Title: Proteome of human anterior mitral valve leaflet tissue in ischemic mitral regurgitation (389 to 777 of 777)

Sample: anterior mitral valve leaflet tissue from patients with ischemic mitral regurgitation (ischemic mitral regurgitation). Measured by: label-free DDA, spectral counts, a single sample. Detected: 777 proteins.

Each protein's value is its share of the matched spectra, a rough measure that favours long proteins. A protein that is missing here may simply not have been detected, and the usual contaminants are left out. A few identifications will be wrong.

rank	id	abundance (ppm)
389	ESD	290
390	RPL23A	290
391	B4DID6	290
392	B4E1U9	290
393	PLS3	290
394	CSRP2	280
395	A8K6A6	280
396	ORM2	280
397	B4DMN1	280
398	F10	280
399	RPS12	280
400	Q59FR8	280
401	PDIA6	280
402	SRSF2	280
403	CAPZA2	280
404	NES	280
405	EMD	270
406	PLIN3	270
407	COX7A2	270
408	FABP5	270
409	UQCRB	270
410	hCG_1991735	270
411	ERP29	270
412	CD5L	270
413	STOM	270
414	A8K9B9	270
415	TRG14	270
416	MAP1B	270
417	H2AZ1	260
418	SRPX2	260
419	RPS3	260
420	HADHB	260
421	MYOM2	260
422	ENDOD1	260
423	PPP1R12B	250
424	SERPINA5	250
425	SFPQ	250
426	UQCRC1	250
427	TNS1	250
428	TUFM	250
429	SLC4A1	250
430	C5	250
431	CAVIN3	250
432	SOD1	250
433	EIF4A2	250
434	PCMT1	240
435	MYL3	240
436	SETSIP	240
437	Q5U0B9	240
438	SRI	240
439	DYNC1I2	240
440	HABP2	240
441	SFRP1	240
442	B2RDE8	230
443	HEL32	230
444	TNC	230
445	Q9UL90	230
446	NAP1L4	230
447	B4DE76	230
448	COL5A2	230
449	C1QA	230
450	PLEKHC1	230
451	COL16A1	230
452	S100A8	230
453	OGDH	230
454	IGKV2D-24	230
455	ENO3	230
456	PFN2	210
457	ACTR3	210
458	HEBP1	210
459	ATP5F1D	210
460	APOC4-APOC2	210
461	HSPA9	210
462	DYNLRB1	210
463	CAST	210
464	SPARCL1	210
465	A0A291FIZ5	210
466	PDHB	210
467	PDLIM2	210
468	SERPINB6	210
469	B7Z3K9	210
470	TMSB4X	210
471	MYOM1	200
472	GNB2	200
473	RAB1B	200
474	B2RA39	190
475	NEBL	190
476	HNRNPA3	190
477	SEPT7	190
478	AOC3	190
479	B2R932	190
480	MRC2	190
481	CD163	190
482	A8K9A4	190
483	FBLIM1	190
484	PURA	190
485	HADHA	190
486	EEF1D	190
487	MYO1C	190
488	PON1	190
489	PTN	190
490	IMMT	180
491	SORBS2	180
492	A8K3H0	180
493	LBP	180
494	OAF	180
495	B4DJ30	180
496	ETFA	180
497	LRP1	180
498	TALDO1	180
499	S100A13	180
500	DLST	180
501	CSNK2B	180
502	Q13344	180
503	ARHGAP1	180
504	TBCA	180
505	PHB	180
506	B3KQT8	180
507	BST1	180
508	CFL2	180
509	CES1	170
510	B2R941	170
511	PDCD5	170
512	B2R9N7	170
513	ERP70	170
514	CLTA	170
515	C8B	170
516	NDUFS3	170
517	C1QB	170
518	Q53G35	170
519	RPLP2	170
520	SNX3	170
521	CPB2	160
522	CFP	160
523	TXN	160
524	A8K0T9	160
525	SUSD2	160
526	HSD17B10	160
527	RAP1B	160
528	LAMA4	160
529	CORO1B	160
530	CLTC	160
531	TPD52L2	160
532	HLA-B	160
533	COX5A	160
534	DLD	160
535	B4DEA8	160
536	RTN4	160
537	B2R4F3	160
538	SMOC1	160
539	CPXM2	150
540	PGM1	150
541	SYNM	150
542	LAMA2	150
543	Q8WVX7	150
544	XIRP1	150
545	CHCHD3	150
546	EEF2	150
547	TMPO	150
548	PDAP1	150
549	FGL2	150
550	NOL3	150
551	SNRPD3	150
552	GOT2	140
553	OXCT1	140
554	SRSF1	140
555	GDF10	140
556	SVIL	140
557	CDC37	140
558	SLMAP	140
559	I1SRC5	140
560	PCBD1	140
561	Q5U000	140
562	CSRP3	120
563	FH	120
564	GLRX	120
565	HEL-117	120
566	IDH3A	120
567	A8K4Y7	120
568	NACA	120
569	CKAP4	120
570	LAP3	120
571	DDAH1	120
572	KLKB1	120
573	AK3	120
574	TXNDC5	120
575	CACNA2D1	120
576	ASPH	120
577	DMD	110
578	CYCS	110
579	ATP5PO	110
580	PSMC2	110
581	C1orf198	110
582	SHBG	110
583	CZIB	110
584	HRG	110
585	HEL-S-276	110
586	SEMA3B	110
587	SSBP1	110
588	A8K4Z4	110
589	B4DNE1	110
590	GRN	110
591	LAMP2	110
592	CALM2	110
593	HEL-S-129m	110
594	ACAT1	100
595	CMA1	100
596	HAGH	100
597	CTSF	100
598	B2RAH5	100
599	AKR1B1	100
600	AIFM1	100
601	B2RCM5	100
602	ALDH1B1	100
603	LPA	100
604	UBA1	100
605	RAN	100
606	GLG1	100
607	B4DJ09	100
608	B4DZQ2	90
609	LIMS2	90
610	HSPC152	90
611	NAP1L1	90
612	A0A140VJZ4	90
613	B2R5M8	90
614	B4DWA6	90
615	PHGDH	90
616	FKBP3	90
617	MXRA7	90
618	Q9UL83	90
619	Q9Y3E8	90
620	GYPA	90
621	NDUFS5	90
622	B2R983	90
623	PRKAR1A	90
624	SPTA1	90
625	DECR1	90
626	ECH1	90
627	DAG1	90
628	NDUFV2	90
629	COX4I1	90
630	PDHA1	90
631	ATP5J	90
632	ILK	79
633	SUCLA2	79
634	B4DPQ3	79
635	B7Z6L0	79
636	factor	79
637	GOT1	79
638	YBX1	79
639	UQCRC2	79
640	B2R673	79
641	SDHB	79
642	VDAC3	79
643	DKFZp686A14192	79
644	DKFZp686M24262	79
645	HTRA3	79
646	MAOA	79
647	EEF1B2	79
648	B2R761	79
649	LOX	79
650	ASAH1	79
651	ALDH1A2	79
652	ADD1	79
653	CYBRD1	79
654	UBE2NL	79
655	NDUFS8	79
656	SFRS3	79
657	CPN2	79
658	TNNC1	79
659	PGM5	79
660	LRRC47	79
661	PRDX3	79
662	NDUFV1	79
663	SPARC	68
664	HADH	68
665	KHSRP	68
666	PROS1	68
667	SCARB2	68
668	SUMF2	68
669	MECP2	68
670	TOR1AIP1	68
671	SRL	68
672	PPBP	68
673	SERPINA7	68
674	CNDP2	68
675	CD109	68
676	ECHS1	68
677	NNT	68
678	NIPSNAP2	68
679	MXRA5	68
680	RCN3	68
681	SERPINH1	68
682	CRLF1	68
683	ELN	68
684	B2RBH2	68
685	ALDH4A1	68
686	ACOT2	68
687	PLIN1	56
688	COX2	56
689	ARF4	56
690	MEGF6	56
691	LAMA5	56
692	NDUFB9	56
693	CHST14	56
694	CRYZ	56
695	SRPX	56
696	RBMX	56
697	LMOD1	56
698	P0DOX3	56
699	CNN2	56
700	C10orf70	56
701	OBSCN	56
702	UGDH	56
703	B2R4M6	56
704	DBI	56
705	ACTR2	56
706	ETFB	56
707	NDUFB4	56
708	PLIN4	56
709	PFKM	56
710	MATN4	56
711	HINT1	56
712	HSPB2	56
713	SUCLG2	56
714	SDHA	56
715	B3KXY9	56
716	CS	56
717	B3KMV8	56
718	B2RDI5	45
719	PTGES3	45
720	NDUFA4	45
721	CASQ2	45
722	PSMC3	45
723	EPB41L2	45
724	Q6ZP78	45
725	EEF1G	45
726	CRABP1	45
727	CETN2	45
728	YAP1	45
729	DRIP4	45
730	COX7A1	45
731	PPP1R14A	45
732	PAWR	45
733	SH3GL1	45
734	CLIC5	45
735	NENF	45
736	B2R657	45
737	B4DLV7	45
738	H1-5	45
739	A0A2I6U1K5	45
740	GPD1L	45
741	ECI2	45
742	NDUFS6	45
743	NDUFB10	45
744	PHB2	45
745	DSP	45
746	Q59GM9	45
747	A0A140VJL8	45
748	HSPA2	45
749	TNNC2	34
750	NDUFA10	34
751	ARPC2	34
752	CHAD	34
753	NDUFA2	34
754	NDUFB8	34
755	CRYM	34
756	DKFZp686E1899	34
757	COX5B	34
758	RPS25	34
759	UQCRFS1	34
760	TMOD1	34
761	PSMC6	34
762	GPI	34
763	MYOM3	34
764	A0A068LL60	34
765	COL5A1	34
766	KTN1	34
767	IGFBP4	34
768	ENO2	34
769	MAOB	34
770	B2R6J2	34
771	NDUFA7	34
772	A8K787	34
773	ALDH9A1	34
774	ANXA3	34
775	AK4	34
776	NDUFA9	34
777	PALLD	34